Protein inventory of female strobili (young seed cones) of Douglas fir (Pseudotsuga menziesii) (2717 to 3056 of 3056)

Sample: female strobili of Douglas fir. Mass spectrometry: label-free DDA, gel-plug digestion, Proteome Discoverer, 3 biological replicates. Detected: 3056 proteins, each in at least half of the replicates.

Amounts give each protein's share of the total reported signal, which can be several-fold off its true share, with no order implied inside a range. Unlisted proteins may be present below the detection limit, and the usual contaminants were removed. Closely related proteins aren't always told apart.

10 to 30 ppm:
* CAS1_BOVIN
* PSME_00000450-RA – probable nucleolar protein 5-2
* PSME_00000627-RA – lysosomal alpha-mannosidase-like isoform 1
* PSME_00001632-RA – exocyst complex component EXO70A1
* PSME_00001643-RA – prosaposin-like isoform X1
* PSME_00002049-RA – E3 ubiquitin-protein ligase RGLG1-like
* PSME_00002343-RA – glycogen phosphorylase 1-like
* PSME_00002665-RA – poly
* PSME_00002680-RA – hydroquinone glucosyltransferase-like
* PSME_00003132-RA – stem-specific protein TSJT1
* PSME_00003915-RA – ENOYL-ACP REDUCTASE 1 family protein
* PSME_00005486-RA – E3 UFM1-protein ligase 1 homolog isoform X2
* PSME_00006308-RA – nuclear cap-binding protein subunit 1
* PSME_00006330-RA
* PSME_00006579-RA – exportin-1
* PSME_00006707-RA – AP-2 complex subunit mu
* PSME_00006965-RA – Actin-like ATPase superfamily protein isoform 1
* PSME_00007239-RA – ubiquitin-conjugating enzyme 25, E2-like protein
* PSME_00008087-RA – LOW QUALITY PROTEIN: probable alanine--tRNA ligase, chloroplastic
* PSME_00008230-RA – multiple organellar RNA editing factor 8, chloroplastic/mitochondrial-like
* PSME_00009432-RA – histone H2B.3
* PSME_00009744-RA – protein TUNICAMYCIN INDUCED 1
* PSME_00010498-RA – glutathione S-transferase, amino-terminal domain protein
* PSME_00010813-RA – patellin-3-like isoform X1
* PSME_00011437-RA – small heat shock protein, chloroplastic
* PSME_00011543-RA – uninformative
* PSME_00012888-RA – COP9 signalosome complex subunit 1
* PSME_00013324-RA – lipase-like PAD4
* PSME_00014217-RA – low-temperature-induced cysteine proteinase
* PSME_00015665-RA – IAA-amino acid hydrolase ILR1-like 5 isoform X1
* PSME_00015950-RA – serine/threonine-protein kinase 16
* PSME_00017189-RA – alpha-galactosidase/alpha-n-acetylgalactosaminidase, putative
* PSME_00017555-RA – SNF1-related protein kinase regulatory subunit gamma-1-like
* PSME_00019374-RA – vacuolar protein sorting-associated protein VTA1 homolog
* PSME_00019617-RA – adipocyte plasma membrane-associated protein-like
* PSME_00019776-RA – aspartic proteinase nepenthesin-1-like
* PSME_00019862-RA – vesicle-associated protein 4-1
* PSME_00019907-RA – LOW QUALITY PROTEIN: probable nucleoredoxin 1
* PSME_00020165-RA – SCY1-like protein 2
* PSME_00021154-RA – E3 ubiquitin-protein ligase KEG-like isoform X2
* PSME_00022541-RA – apoptotic chromatin condensation inducer in the nucleus isoform X1
* PSME_00023736-RA – pyruvate dehydrogenase E1 component subunit alpha, mitochondrial
* PSME_00023872-RA – sucrose synthase 2
* PSME_00024375-RA – probable glutamate carboxypeptidase 2
* PSME_00024378-RA – proteasome subunit alpha type-6
* PSME_00025892-RA – far upstream element-binding protein 1-like
* PSME_00026346-RA
* PSME_00027374-RA – subtilisin-like protease SBT2.4
* PSME_00027753-RA – dihydroorotase, mitochondrial-like isoform X1
* PSME_00028059-RA – dehydrogenase/reductase SDR family member 12-like
* PSME_00028178-RA – retinol dehydrogenase 12-like
* PSME_00031047-RA – embryo-specific protein
* PSME_00031742-RA – COBRA-like protein 7
* PSME_00032204-RA – serine hydroxymethyltransferase 3, chloroplastic-like
* PSME_00032742-RA – DNA binding protein
* PSME_00033063-RA – tetrahydrocannabinolic acid synthase-like
* PSME_00034015-RA – argininosuccinate synthase, chloroplastic-like
* PSME_00036143-RA – eukaryotic translation initiation factor 2 subunit 3-like
* PSME_00037400-RA – adenylosuccinate lyase-like
* PSME_00038362-RA – glyceraldehyde-3-phosphate dehydrogenase GAPCP2, chloroplastic
* PSME_00038464-RA – ER membrane protein complex subunit 8/9 homolog
* PSME_00039135-RA – alpha-soluble NSF attachment protein-like
* PSME_00039522-RA – phytochrome A-associated F-box protein
* PSME_00039587-RA – ALG-2 interacting protein X
* PSME_00040213-RA – peroxisomal membrane protein 11D-like
* PSME_00041607-RA – Uncharacterized protein TCM_039969
* PSME_00041977-RA – homocysteine S-methyltransferase 2
* PSME_00043024-RA – isoflavone reductase-like protein
* PSME_00043806-RA – GDP-mannose 3,5-epimerase 2
* PSME_00044511-RA – UBP1-associated protein 2C
* PSME_00044712-RA – aarF domain-containing protein kinase 4
* PSME_00044818-RA – Uncharacterized protein isoform 2
* PSME_00047961-RA – cationic peroxidase 1-like
* PSME_00049467-RA – non-specific phospholipase C1
* PSME_00051263-RA – homogentisate 1,2-dioxygenase
* PSME_00052011-RA – hydroquinone glucosyltransferase-like
* PSME_00052049-RA – 6,7-dimethyl-8-ribityllumazine synthase, chloroplastic

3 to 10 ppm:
* PSME_00000020-RA – NAD(P)-binding Rossmann-fold superfamily protein isoform 1
* PSME_00000065-RA – ATP-dependent DNA helicase DDM1
* PSME_00000102-RA – psbP domain-containing protein 1, chloroplastic isoform X1
* PSME_00000265-RA – xylose isomerase
* PSME_00000402-RA – protease Do-like 5, chloroplastic
* PSME_00000498-RA – peptidyl-prolyl cis-trans isomerase CYP38, chloroplastic isoform X2
* PSME_00000506-RA – elongation factor G-2, mitochondrial
* PSME_00000529-RA – putative transcription elongation factor SPT5 homolog 1
* PSME_00000557-RA – vacuolar-processing enzyme
* PSME_00000841-RA – threonine dehydratase biosynthetic, chloroplastic
* PSME_00000960-RA – expansin-A1
* PSME_00001208-RA – xyloglucan endotransglucosylase/hydrolase protein 9
* PSME_00001219-RA – putative formamidase C869.04 isoform X2
* PSME_00001260-RA – 40S ribosomal protein S15a-like isoform X2
* PSME_00001513-RA – isoflavone reductase homolog
* PSME_00001669-RA – cysteine-type peptidase, putative
* PSME_00001722-RA – probable rhamnogalacturonate lyase B
* PSME_00001853-RA – apoptosis-inducing factor homolog B-like
* PSME_00001915-RA – thiol protease aleurain-like
* PSME_00001916-RA – thiol protease aleurain-like
* PSME_00001975-RA – catalase isozyme 1-like
* PSME_00002125-RA – 187-kDa microtubule-associated protein AIR9 isoform X1
* PSME_00002246-RA – reticuline oxidase
* PSME_00002333-RA – probable carboxylesterase 15
* PSME_00002379-RA – protein PAT1 homolog 1-like isoform X1
* PSME_00002424-RA
* PSME_00002523-RA – V-type proton ATPase subunit a3
* PSME_00002594-RA – 3-methyl-2-oxobutanoate hydroxymethyltransferase 1, mitochondrial-like
* PSME_00002654-RA – probable inositol oxygenase
* PSME_00002674-RA – short-chain dehydrogenase reductase 2a-like
* PSME_00003012-RA – ABC transporter C family member 2
* PSME_00003060-RA – vicilin-like antimicrobial peptides 2-2
* PSME_00003390-RA – catalase isozyme 1-like
* PSME_00003890-RA – PUTATIVE TYPE 1 MEMBRANE family protein
* PSME_00003906-RA – D-glycerate 3-kinase, chloroplastic
* PSME_00003939-RA – prolycopene isomerase, chloroplastic
* PSME_00004120-RA – translocon-associated protein, beta subunit precursor, putative
* PSME_00004443-RA – UDP-N-acetylglucosamine diphosphorylase 1
* PSME_00004525-RA – LOW QUALITY PROTEIN: protein FAM184A
* PSME_00004982-RA – beta-glucosidase 24-like
* PSME_00005113-RA – Peroxidase 5
* PSME_00005463-RA – extensin
* PSME_00005592-RA – 26S proteasome non-ATPase regulatory subunit 6
* PSME_00005603-RA – Asparagine synthetase 3 isoform 3
* PSME_00005711-RA – not_annotated
* PSME_00006031-RA – methylcrotonoyl-CoA carboxylase subunit alpha, mitochondrial-like
* PSME_00006327-RA – 3-dehydrosphinganine reductase TSC10A-like
* PSME_00006609-RA – heterogeneous nuclear ribonucleoprotein 1
* PSME_00006661-RA – importin subunit alpha-2 isoform X1
* PSME_00007937-RA – peptidase, putative
* PSME_00007961-RA – anther-specific proline-rich protein APG-like
* PSME_00008961-RA – protein phosphatase 2A catalytic subunit
* PSME_00009029-RA – kinesin-like protein KCA2 isoform X1
* PSME_00009571-RA – alpha-L-arabinofuranosidase 1
* PSME_00009829-RA – peroxidase 27-like
* PSME_00010258-RA – protein transport protein Sec24-like At3g07100
* PSME_00010306-RA – phosphoenolpyruvate carboxykinase
* PSME_00010392-RA – long chain acyl-CoA synthetase 6, peroxisomal-like
* PSME_00010464-RA – serine/arginine-rich-splicing factor SR34-like
* PSME_00010598-RA – protein trichome birefringence-like 36
* PSME_00010666-RA – Nuclear transport factor 2 family protein, putative
* PSME_00010930-RA – heat shock protein 70
* PSME_00011213-RA – probable beta-D-xylosidase 2
* PSME_00011219-RA – Interactor of constitutive active ROPs 2
* PSME_00011309-RA – putative serine carboxypeptidase-like 23
* PSME_00011513-RA – polyadenylate-binding protein 2
* PSME_00011670-RA – putative clathrin assembly protein At5g35200
* PSME_00011738-RA – outer envelope protein 64, mitochondrial
* PSME_00012432-RA – LOW QUALITY PROTEIN: late embryogenesis abundant protein D-34
* PSME_00012777-RA – Ferredoxin--nitrite reductase
* PSME_00013056-RA – cleavage and polyadenylation specificity factor subunit 3-I
* PSME_00014255-RA – GDSL esterase/lipase At4g01130 isoform X1
* PSME_00014376-RA – UDP-glycosyltransferase 86A2
* PSME_00014615-RA – zinc finger protein, putative
* PSME_00014878-RA – thioredoxin O1, mitochondrial-like isoform X1
* PSME_00014939-RA – Eukaryotic aspartyl protease family protein, putative isoform 1
* PSME_00015334-RA – probable mannitol dehydrogenase isoform X2
* PSME_00015702-RA – probable trans-2-enoyl-CoA reductase, mitochondrial
* PSME_00015864-RA – YTH domain-containing family protein 1 isoform X1
* PSME_00015867-RA – serine/arginine-rich-splicing factor SR34
* PSME_00015945-RA – beta-amylase 1, chloroplastic
* PSME_00016087-RA – thaumatin-like protein
* PSME_00016490-RA
* PSME_00017025-RA – Non-specific phospholipase C6
* PSME_00017258-RA – uncharacterized hydrolase YNR064C-like
* PSME_00017263-RA – asparagine synthetase
* PSME_00017292-RA – 3-deoxy-manno-octulosonate cytidylyltransferase, mitochondrial-like
* PSME_00017330-RA – pyruvate, phosphate dikinase, chloroplastic
* PSME_00017673-RA – serine racemase
* PSME_00018015-RA – caffeic acid 3-O-methyltransferase
* PSME_00018260-RA – remodeling and spacing factor 1 isoform X1
* PSME_00019312-RA – PI-PLC X domain-containing protein At5g67130
* PSME_00019628-RA – 26S proteasome non-ATPase regulatory subunit 5
* PSME_00019788-RA – expansin-B16-like
* PSME_00019890-RA – alcohol dehydrogenase, putative
* PSME_00020312-RA – phosphate metabolism protein 8-like
* PSME_00020382-RA – outer envelope pore protein 16, chloroplastic
* PSME_00020487-RA – linoleate 9S-lipoxygenase 5, chloroplastic-like
* PSME_00020574-RA – fasciclin-like arabinogalactan protein 4
* PSME_00020687-RA – Periplasmic beta-glucosidase
* PSME_00020693-RA – cell division cycle protein 48 homolog
* PSME_00020763-RA – novel plant SNARE 11
* PSME_00021305-RA – villin-3-like isoform X1
* PSME_00021754-RA – putative methyltransferase DDB_G0268948
* PSME_00021855-RA – 7-deoxyloganetin glucosyltransferase
* PSME_00021898-RA – beta-D-xylosidase 4-like
* PSME_00022590-RA – probable glutathione S-transferase parC
* PSME_00023405-RA – protein STRICTOSIDINE SYNTHASE-LIKE 6
* PSME_00023406-RA – protein STRICTOSIDINE SYNTHASE-LIKE 6
* PSME_00023538-RA
* PSME_00023654-RA – alpha-galactosidase
* PSME_00024205-RA – glucose-1-phosphate adenylyltransferase large subunit 1
* PSME_00024380-RA – GEM-like protein 5
* PSME_00024393-RA – proline-rich receptor-like protein kinase PERK15
* PSME_00024535-RA – serine hydroxymethyltransferase 3, chloroplastic-like
* PSME_00024750-RA – quinolinate synthase, chloroplastic
* PSME_00024781-RA – 15-cis-phytoene desaturase, chloroplastic/chromoplastic-like
* PSME_00024955-RA – BURP domain protein precursor
* PSME_00025231-RA – actin
* PSME_00025641-RA – vacuolar protein sorting-associated protein 32 homolog 2-like
* PSME_00026191-RA – uninformative
* PSME_00026772-RA
* PSME_00026856-RA – prostaglandin E synthase 2
* PSME_00027822-RA – ranBP2-type zinc finger protein At1g67325-like
* PSME_00028698-RA – psbP domain-containing protein 6, chloroplastic
* PSME_00028832-RA – zeaxanthin epoxidase, chloroplastic-like isoform X1
* PSME_00029523-RA – tyrosyl-DNA phosphodiesterase 2-like isoformX1
* PSME_00029555-RA – folic acid synthesis protein fol1-like isoform X3
* PSME_00029766-RA – GHMP kinase-related family protein
* PSME_00029857-RA – acid phosphatase 1-like
* PSME_00030070-RA – beta-glucosidase 12-like isoform X2
* PSME_00030252-RA – probable enoyl-CoA hydratase, mitochondrial
* PSME_00030404-RA – metacaspase-9 isoform X2
* PSME_00030516-RA – probable protein phosphatase 2C 9
* PSME_00030720-RA – Chain A family protein
* PSME_00030829-RA – indole-3-acetic acid-amido synthetase GH3.6
* PSME_00030854-RA – (-)-camphene/tricyclene synthase, chloroplastic-like isoform X2
* PSME_00031220-RA – Phosphosulfolactate synthase
* PSME_00031310-RA – Putative pterin-4-alpha-carbinolamine dehydratase
* PSME_00031612-RA – uninformative
* PSME_00031912-RA – bifunctional L-3-cyanoalanine synthase/cysteine synthase 2, mitochondrial isoform X1
* PSME_00032161-RA – rab proteins geranylgeranyltransferase component A 1 isoform X2
* PSME_00032646-RA – serine/threonine-protein kinase 24 isoform X2
* PSME_00032714-RA – Fatty acid amide hydrolase
* PSME_00032976-RA – putative quinone-oxidoreductase homolog, chloroplastic
* PSME_00033188-RA – probable pectinesterase/pectinesterase inhibitor 34
* PSME_00033377-RA – tubulin-folding cofactor E
* PSME_00034021-RA – NECAP-like protein CG9132
* PSME_00034134-RA – replication factor C subunit 2 isoform X2
* PSME_00034360-RA – histone H2A
* PSME_00035591-RA – A-kinase anchor protein 12-like isoform X3
* PSME_00035744-RA – Fe superoxide dismutase 2 isoform 2, partial
* PSME_00036061-RA – lactoylglutathione lyase/glyoxalase I family protein
* PSME_00036672-RA – putative amidase C869.01-like isoform X3
* PSME_00036887-RA – ATP synthase CF1 beta chain (chloroplast)
* PSME_00036909-RA – protein EXORDIUM-like 1
* PSME_00036991-RA – not_annotated
* PSME_00036992-RA – not_annotated
* PSME_00037176-RA – peroxidase 12-like
* PSME_00037875-RA – protein DJ-1 homolog B
* PSME_00037977-RA – heat shock 22 kDa protein, mitochondrial isoform X1
* PSME_00038090-RA – probable carboxylesterase 15
* PSME_00038375-RA – receptor-like protein kinase THESEUS 1
* PSME_00038701-RA – farnesyl pyrophosphate synthase 1-like
* PSME_00038868-RA – beta-ureidopropionase
* PSME_00039228-RA – probable receptor protein kinase TMK1
* PSME_00040173-RA – bifunctional epoxide hydrolase 2-like
* PSME_00040254-RA – 1-aminocyclopropane-1-carboxylate oxidase
* PSME_00041032-RA – cell division protein FtsZ homolog 2-2, chloroplastic
* PSME_00041357-RA – Histone superfamily protein
* PSME_00041395-RA
* PSME_00041418-RA – not_annotated
* PSME_00042511-RA – Thioredoxin
* PSME_00042707-RA – gibberellic acid methyltransferase 2
* PSME_00043255-RA – probable polyamine oxidase 5
* PSME_00043767-RA – not_annotated
* PSME_00043821-RA – geranylgeranyl transferase type-2 subunit alpha
* PSME_00044349-RA – palmitoyl-acyl carrier protein thioesterase, chloroplastic
* PSME_00044522-RA – GDSL esterase/lipase At5g62930 isoform X2
* PSME_00044760-RA – protein LSM12 homolog A-like
* PSME_00044806-RA – thioredoxin X, chloroplastic
* PSME_00045480-RA – mannose-1-phosphate guanylyltransferase 1-like isoform X1
* PSME_00045591-RA – basic blue protein-like
* PSME_00045631-RA – NAD(P)-binding Rossmann-fold superfamily protein
* PSME_00045839-RA – protein YLS2-like
* PSME_00045964-RA – isoflavone reductase-like protein
* PSME_00045974-RA – 60S ribosomal protein L3
* PSME_00045999-RA – epoxide hydrolase 4-like isoform X2
* PSME_00046523-RA – probable protein phosphatase 2C 44
* PSME_00046906-RA – protein STRICTOSIDINE SYNTHASE-LIKE 5-like
* PSME_00047311-RA – GDSL esterase/lipase At1g28570-like isoform X3
* PSME_00047572-RA – caleosin isoform X1
* PSME_00047769-RA – glyoxylate/succinic semialdehyde reductase 1
* PSME_00048296-RA – protein HOTHEAD-like
* PSME_00048616-RA – histone deacetylase 19
* PSME_00048671-RA – Flavonol 4'-sulfotransferase, putative
* PSME_00048930-RA – 21 kDa protein
* PSME_00049110-RA – 4-coumarate--CoA ligase-like 10
* PSME_00049307-RA – desumoylating isopeptidase 1
* PSME_00049513-RA – growth-regulating factor
* PSME_00049802-RA – UDP-glycosyltransferase 92A1
* PSME_00049805-RA
* PSME_00050277-RA – Peptidyl-prolyl cis-trans isomerase Pin1
* PSME_00050349-RA – Chain A family protein
* PSME_00050387-RA – 60S acidic ribosomal protein P2A-like
* PSME_00050554-RA – wall-associated receptor kinase-like 10
* PSME_00050770-RA – caffeic acid 3-O-methyltransferase
* PSME_00051954-RA – galactose oxidase-like
* PSME_00052358-RA – germin-like protein subfamily 1 member 1
* PSME_00052480-RA – scopoletin glucosyltransferase
* PSME_00052508-RA – protein PSP2
* PSME_00053179-RA – 17.6 kDa class I heat shock protein-like
* PSME_00053340-RA – alpha,alpha-trehalose-phosphate synthase
* PSME_00053391-RA – Nitroreductase family protein isoform 1
* PSME_00053489-RA – Uncharacterized protein isoform 2
* PSME_00054095-RA – phytoene dehydrogenase, chloroplastic/chromoplastic-like isoform X1
* PSME_00054246-RA – protein fluG isoform X2
* PSME_00054486-RA – glutathione S-transferase U17
* PSME_00054889-RA – alcohol dehydrogenase
* PSME_00055191-RA – not_annotated
* PSME_00055208-RA – not_annotated
* PSME_00055366-RA – glycine-rich RNA-binding, abscisic acid-inducible protein isoform X1
* PSME_00055390-RA – plastocyanin-like domain protein
* PSME_00055465-RA – dihydropyrimidinase
* PSME_00055559-RA – 3-oxo-Delta(4,5)-steroid 5-beta-reductase
* PSME_00055648-RA – small heat shock protein, chloroplastic-like
* PSME_00056043-RA – BAHD acyltransferase DCR
* PSME_00056534-RA – aspartic proteinase nepenthesin-2-like

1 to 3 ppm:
* PSME_00001062-RA – aspartate carbamoyltransferase, chloroplastic
* PSME_00001372-RA – heterogeneous nuclear ribonucleoprotein 1-like
* PSME_00001581-RA – V-type proton ATPase subunit H
* PSME_00001707-RA – V-type proton ATPase subunit d2
* PSME_00004321-RA – probable phenylalanine--tRNA ligase beta subunit
* PSME_00010271-RA – laccase-12
* PSME_00012234-RA – vesicle-associated protein 4-1
* PSME_00012360-RA – protein ENHANCED DOWNY MILDEW 2
* PSME_00012746-RA – uninformative
* PSME_00014533-RA – GDSL esterase/lipase At4g01130-like
* PSME_00014760-RA – pumilio homolog 2-like
* PSME_00014883-RA – YTH domain-containing family protein 2
* PSME_00016833-RA – probable nucleoredoxin 2 isoform X1
* PSME_00017953-RA – probable linoleate 9S-lipoxygenase 5 isoform X1
* PSME_00018133-RA – phosphatidate phosphatase LPIN2-like
* PSME_00019799-RA – cyclin-dependent kinase C-2-like
* PSME_00022645-RA – probable polygalacturonase
* PSME_00025239-RA – protein transport protein SEC23
* PSME_00026147-RA – 4-coumarate--CoA ligase-like 7
* PSME_00027373-RA – subtilisin-like protease SDD1-like
* PSME_00027399-RA – ketol-acid reductoisomerase, chloroplast precursor, putative
* PSME_00029205-RA – formyltetrahydrofolate deformylase 1, mitochondrial isoform X1
* PSME_00031473-RA – clathrin interactor EPSIN 2 isoform X3
* PSME_00032680-RA – late embryogenesis abundant protein D-34-like
* PSME_00033686-RA – Xyloglucan endotransglucosylase/hydrolase protein 32 isoform 1
* PSME_00034041-RA – 5-methyltetrahydropteroyltriglutamate--homocysteine methyltransferase
* PSME_00034854-RA – dihydroflavonol-4-reductase-like
* PSME_00044715-RA – isoflavone reductase-like protein
* PSME_00045762-RA – dr1-associated corepressor isoform X2
* PSME_00046368-RA – acid phosphatase 1
* PSME_00046521-RA – ribonuclease 1-like
* PSME_00047035-RA – CAAX prenyl protease 1 homolog
* PSME_00053525-RA – aspartic proteinase nepenthesin-2-like

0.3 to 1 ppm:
* PSME_00026618-RA – 6,7-dimethyl-8-ribityllumazine synthase
* PSME_00047660-RA – hyoscyamine 6-dioxygenase-like